**PRAF2 (PRA1 family protein 2), Homo sapiens (entries 1 to 221 of 664)**

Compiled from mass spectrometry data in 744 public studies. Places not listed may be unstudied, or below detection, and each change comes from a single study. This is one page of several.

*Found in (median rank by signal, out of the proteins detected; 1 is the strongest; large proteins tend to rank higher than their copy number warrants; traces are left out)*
- iPSC-derived midbrain dopaminergic neurons; #360 of 6800 (2 studies, 230 to 490)
- OVSAHO cells; #320 of 5000 (1 study)
- iPSC-derived dopaminergic neurons; #440 of 8800 (1 study)
- temporal cortex; #420 of 4300 (1 study)
- U-87 MG cells; #620 of 7400 (3 studies, 420 to 2700)
- BJ fibroblasts; #370 of 2500 (1 study)
- LGG275 astrocytoma cells; #550 of 5300 (1 study)
- iPSC-derived astrocytes; #670 of 6800 (4 studies, 260 to 950)
- Purkinje cells; #490 of 3400 (1 study)
- articular chondrocytes; #710 of 7200 (1 study)
- induced neurons; #650 of 5900 (5 studies, 460 to 3000)
- substantia nigra; #610 of 4800 (3 studies, 540 to 1400)
- BEAS-2B cells; #630 of 5100 (2 studies, 460 to 800)
- bone marrow mesenchymal stromal cells; #610 of 4800 (2 studies, 400 to 830)
- soleus muscle; #680 of 5800 (1 study)
- neural stem cells; #850 of 8400 (2 studies, 810 to 880)
- cancer-associated fibroblasts; #760 of 6700 (2 studies, 420 to 1100)
- pancreatic islets; #790 of 6900 (1 study)
- NCI-H660 cells; #940 of 9500 (1 study)
- dentate gyrus; #680 of 4900 (1 study)
- liver endothelial cells; #920 of 8400 (1 study)
- brain; #660 of 4300 (4 studies, 420 to 1900)
- jejunal enteroids; #840 of 6700 (1 study)
- brainstem; #650 of 4000 (1 study)
- ReN-derived astrocytes; #500 of 2300 (1 study)
- CaOV3 cells; #740 of 5000 (1 study)
- iPSC-derived neurons; #890 of 6800 (4 studies, 440 to 1900)
- trigeminal ganglion; #520 of 2300 (1 study)
- aortic endothelial cells; #1000 of 8600 (1 study)
- differentiated neural progenitor cells; #860 of 5900 (1 study)
- aortic smooth muscle cells; #820 of 5300 (1 study)
- brain organoids (Homo sapiens with Oropouche virus); #840 of 5200 (1 study)
- cardiac endothelial cells; #1100 of 8400 (1 study)
- brain endothelial cells; #1100 of 8500 (1 study)
- myotubes; #720 of 3700 (2 studies, 410 to 1000)
- blood outgrowth endothelial cells; #1100 of 8300 (1 study)
- kidney endothelial cells; #1100 of 8500 (1 study)
- lung endothelial cells; #1100 of 8500 (1 study)
- temporal lobe; #750 of 3800 (1 study)
- differentiated neurons; #690 of 3200 (1 study)
- germinal vesicle oocytes; #960 of 6000 (1 study)
- skin tumor; #1000 of 6500 (1 study)
- CA1 region of hippocampus; #930 of 5300 (1 study)
- fibroblasts; #870 of 4700 (3 studies, 680 to 1100)
- cholangiocytes; #1100 of 7500 (1 study)
- olfactory bulb; #750 of 3300 (1 study)
- iPSC-derived midbrain progenitor cells; #1100 of 6700 (1 study)
- iPSC-derived cortical neurons; #990 of 5500 (2 studies, 690 to 1300)
- entorhinal cortex; #940 of 4800 (1 study)
- perirhinal cortex; #960 of 4900 (1 study)
- valve interstitial cells; #1200 of 7600 (1 study)
- Flp-In T-REx 293 cells; #1300 of 8300 (1 study)
- telencephalic organoids; #1100 of 5900 (1 study)
- pancreatic stroma; #1000 of 5300 (1 study)
- SK-MEL-2 cells; #1200 of 6600 (1 study)
- synovial fibroblasts; #1100 of 6000 (1 study)
- hepatic stellate cells; #1200 of 6400 (1 study)
- temporal artery; #950 of 4200 (1 study)
- occipital cortex; #910 of 3800 (1 study)
- bile duct; #1000 of 4600 (1 study)
- LX-2 cells; #1300 of 7300 (2 studies, 760 to 1800)
- glioblastoma cells; #1200 of 6800 (4 studies, 410 to 3300)
- cortical plate; #760 of 2600 (1 study)
- white matter; #910 of 3600 (3 studies, 770 to 3400)
- adrenal gland; #1200 of 6300 (3 studies, 1200 to 2800)
- thoracic aorta; #1300 of 6800 (1 study)
- teratoma; #890 of 3400 (1 study)
- cardiac microtissue; #890 of 3300 (1 study)
- breast tumor; #1000 of 4400 (6 studies, 670 to 3300)
- MAST109 cells; #1500 of 8700 (1 study)
- IMR-90 cells; #1400 of 7500 (1 study)
- DKFZ-BT66 cells; #1200 of 5700 (1 study)
- anterior lens capsule; #1200 of 5500 (1 study)
- skin fibroblasts; #1000 of 4300 (6 studies, 540 to 2400)
- high-grade glioma; #940 of 3500 (2 studies, 490 to 1400)
- BT-549 cells; #1200 of 5200 (2 studies, 1100 to 1200)
- 22Rv1 cells; #1200 of 5400 (6 studies, 1100 to 3400)
- A375R cells; #1200 of 5600 (1 study)
- medulla oblongata; #900 of 2900 (1 study)
- coronary artery smooth muscle cells; #1000 of 3800 (1 study)
- HEK293 Flp-In cells; #1600 of 8400 (1 study)
- KURAMOCHI cells; #1200 of 5100 (1 study)
- hTERT-BJ-5ta fibroblasts; #820 of 2300 (1 study)
- frontal cortex; #1100 of 4100 (3 studies, 650 to 1100)
- MFM223 and MDA-MB-231 cells; #1400 of 6900 (1 study)
- H1299 cells; #1300 of 5900 (2 studies, 1000 to 1700)
- CD8+ CAR-T cells; #1400 of 6400 (1 study)
- aortic valve; #1100 of 3800 (1 study)
- Mast97 cells; #1600 of 8700 (1 study)
- OV231 cells; #1500 of 7200 (1 study)
- ES-2 cells; #1200 of 4800 (1 study)
- PEO1 cells; #1400 of 6300 (1 study)
- endothelial colony forming cells; #1600 of 8300 (1 study)
- liver sinusoidal endothelial cells; #1500 of 6800 (1 study)
- diffuse intrinsic pontine glioma cells; #910 of 2600 (1 study)
- HSMM-C3 cells; #1100 of 4100 (1 study)
- astrocytes; #1100 of 4000 (3 studies, 660 to 1700)
- lung adenocarcinoma cells; #1500 of 7100 (2 studies, 1300 to 1700)
- hippocampal graft (Homo sapiens with Mus musculus); #1600 of 7600 (1 study)
- hTERT RPE-1 cells; #1500 of 7100 (3 studies, 1200 to 4700)
- KCNR cells; #1700 of 8700 (1 study)
- blood; #1100 of 3400 (1 study)
- HFE145 cells; #890 of 2400 (1 study)
- A375 cells; #1400 of 5500 (13 studies, middle half 1300 to 1800)
- hippocampus; #1300 of 4800 (3 studies, 970 to 2900)
- IGROV1 cells; #1400 of 5200 (1 study)
- cerebellum; #1200 of 3700 (4 studies, 620 to 1600)
- amnion; #890 of 2100 (1 study)
- BE(2)-C cells; #1400 of 5400 (2 studies, 910 to 2000)
- AC16 cells; #1600 of 6500 (2 studies, 910 to 2200)
- TT cells; #1800 of 8100 (1 study)
- SK-OV-3 cells; #1400 of 4900 (2 studies, 1000 to 1700)
- astrocytes (Homo sapiens with Human immunodeficiency virus 1 with Severe acute respiratory syndrome coronavirus 2); #1500 of 5600 (1 study)
- prostate cancer organoids; #1700 of 7100 (1 study)
- sensorimotor cortex; #1100 of 3200 (1 study)
- iPSC-derived cardioids; #1400 of 4600 (1 study)
- middle temporal gyrus; #1200 of 3200 (1 study)
- KM12SM cells; #1700 of 6700 (1 study)
- differentiated SH-SY5Y cells; #750 of 1300 (1 study)
- granulosa cells; #1300 of 4000 (4 studies, 830 to 2500)
- U2OS cells; #1500 of 5400 (11 studies, middle half 1300 to 2000)
- olfactory neuroepithelial cells; #1100 of 2900 (1 study)
- dermal fibroblasts; #1500 of 5300 (8 studies, middle half 890 to 1900)
- thyroid; #980 of 2200 (1 study)
- amniotic fluid cells; #1100 of 2700 (1 study)
- SK-MEL-147 cells; #1900 of 8000 (1 study)
- ventricular zone; #1100 of 2600 (1 study)
- neuroepithelial stem cells; #1200 of 3200 (1 study)
- oral squamous cell carcinoma; #1400 of 4600 (1 study)
- umbilical vein endothelial cells; #1600 of 5900 (3 studies, 1100 to 2600)
- SNU-387 cells; #1700 of 6300 (2 studies, 1200 to 2200)
- colorectal adenoma; #1700 of 6300 (2 studies, 1600 to 1700)
- parietal cortex; #1300 of 3700 (1 study)
- QBI-293 cells; #1800 of 7000 (1 study)
- amygdala; #900 of 1700 (1 study)
- glioblastoma primary cells; #1200 of 3200 (1 study)
- HMEC-1 cells; #1300 of 3300 (1 study)
- SH-SY5Y cells; #1900 of 7500 (13 studies, middle half 1200 to 3000)
- cerebral cortex; #1600 of 5500 (5 studies, 520 to 2800)
- astrocytes (Homo sapiens with Severe acute respiratory syndrome coronavirus 2); #1700 of 5600 (1 study)
- ovary; #1300 of 3600 (2 studies, 1300 to 1400)
- cortical neurons; #1000 of 2200 (1 study)
- SK-N-BE(2)-C cells; #1500 of 4700 (1 study)
- adipose-derived stem cells; #1300 of 3100 (1 study)
- ERα-CALUX cells; #1600 of 4700 (1 study)
- infected red blood cells (Plasmodium falciparum with Homo sapiens); #1000 of 1900 (1 study)
- sperm; #1500 of 4500 (4 studies, 670 to 2000)
- cytotrophoblast progenitor cells; #1200 of 2900 (1 study)
- paraganglioma; #1400 of 3500 (1 study)
- Panc-1 cells; #2000 of 7200 (4 studies, 1600 to 3700)
- NCI-H1975 cells; #2100 of 7900 (1 study)
- A549 cells; #1900 of 6500 (17 studies, middle half 1300 to 2800)
- coronary artery endothelial cells; #1600 of 4800 (1 study)
- OVCAR-8 cells; #1500 of 4100 (2 studies, 960 to 2100)
- Tig120 fibroblasts; #1400 of 3500 (1 study)
- cardiac fibroblasts; #1300 of 3200 (2 studies, 1100 to 1500)
- patient-derived glioblastoma cells; #1500 of 4100 (1 study)
- CD4+ T cells; #2100 of 7700 (2 studies, 1300 to 2900)
- bone marrow mesenchymal progenitor cells; #1400 of 3500 (1 study)
- Jurkat cells; #1900 of 6500 (12 studies, middle half 1300 to 2700)
- mobilized peripheral blood CD34+ cells; #2200 of 8300 (1 study)
- glioma stem cells; #2200 of 8500 (2 studies, 1200 to 3300)
- SW620 cells; #2000 of 6800 (3 studies, 1800 to 4500)
- exocrine pancreas; #1800 of 5800 (2 studies, 1600 to 2100)
- CD4+ CAR-T cells; #1700 of 5100 (1 study)
- cardiac organoids; #1500 of 3900 (1 study)
- lung; #1900 of 5800 (5 studies, 1500 to 6100)
- colorectal tumor; #2200 of 8000 (2 studies, 1700 to 2600)
- CuFi-5 cells; #1500 of 3700 (1 study)
- skin; #1700 of 5000 (2 studies, 1400 to 2000)
- olfactory mucosa; #1400 of 3300 (1 study)
- neural progenitor cells; #1700 of 4700 (2 studies, 1500 to 1900)
- meninges; #1300 of 2800 (2 studies, 1100 to 1500)
- 2-cell embryo; #1900 of 6100 (1 study)
- bone marrow mesenchymal stem cells; #1600 of 4000 (3 studies, 790 to 3000)
- occipital artery; #1600 of 4200 (1 study)
- blood platelets; #1300 of 2600 (2 studies, 610 to 1900)
- KM12C cells; #2100 of 6800 (1 study)
- stem cell-derived cardiomyocyte aggregates; #1600 of 4000 (1 study)
- 3D bone model; #1500 of 3300 (1 study)
- Flp-In 293 cells; #2200 of 7700 (1 study)
- HFF-1 cells (Homo sapiens with Human betaherpesvirus 5); #1800 of 5100 (1 study)
- motor cortex; #1400 of 3000 (1 study)
- medulloblastoma; #2300 of 7700 (2 studies, 2200 to 2400)
- glioblastoma stem cells; #1400 of 2900 (2 studies, 580 to 2200)
- HFF-1 cells; #1900 of 5400 (3 studies, 890 to 2000)
- meningioma; #1200 of 2100 (1 study)
- chronic lymphocytic leukemia cells; #1700 of 4000 (2 studies, 1600 to 1700)
- HaCaT cells; #2400 of 8400 (3 studies, 1400 to 5600)
- HEK293 cells; #2100 of 6200 (36 studies, middle half 1600 to 2500)
- SK-N-SH cells; #1500 of 3300 (1 study)
- intestine; #1400 of 2600 (1 study)
- H4 cells; #1900 of 5100 (1 study)
- pancreatic stellate cells; #1700 of 4200 (1 study)
- tonsil; #1900 of 5000 (1 study)
- NB1 cells; #2400 of 8300 (2 studies, 1100 to 3800)
- iPSC-derived podocytes; #1600 of 3400 (1 study)
- medulloblastoma tumor; #2400 of 8300 (1 study)
- osteoblasts; #2300 of 7100 (1 study)
- cerebral organoids; #2100 of 6100 (7 studies, 770 to 2700)
- MDA-MB-231 cells; #1900 of 5100 (15 studies, middle half 1400 to 2200)
- skeletal muscle myotubes; #1600 of 3400 (2 studies, 980 to 2200)
- intrahepatic cholangiocarcinoma cell lines; #1400 of 2700 (1 study)
- glioblastoma tumor; #1500 of 3100 (1 study)
- peripheral blood mononuclear cells; #2100 of 5900 (2 studies, 1800 to 2400)
- lentoid bodies; #2600 of 8700 (1 study)
- HEK293A cells; #1800 of 4400 (1 study)
- T24 cells; #2100 of 5700 (3 studies, 1800 to 3800)
- RPE1 cells; #1500 of 2900 (1 study)
- HUVEC; #2400 of 7500 (4 studies, 1100 to 3200)
- podocytes; #1400 of 2400 (1 study)
- exocrine pancreas parenchyma; #2200 of 5900 (1 study)
- ARPE-19 cells; #2300 of 6600 (2 studies, 1100 to 3400)
- HT-29 cells; #2400 of 7500 (3 studies, 1700 to 3700)
- SK-N-BE(2) cells; #2300 of 6600 (2 studies, 1800 to 2700)
- RMG-1 cells; #1400 of 2500 (1 study)
- mitral valve; #1500 of 3000 (1 study)
- MCF-7 cells; #2300 of 6500 (16 studies, middle half 1500 to 2800)
- proximal tubular epithelial cells; #2300 of 6400 (1 study)
- DAOY cells; #2200 of 5900 (2 studies, 1800 to 2600)
- keratinocytes; #1800 of 4100 (2 studies, 1400 to 2300)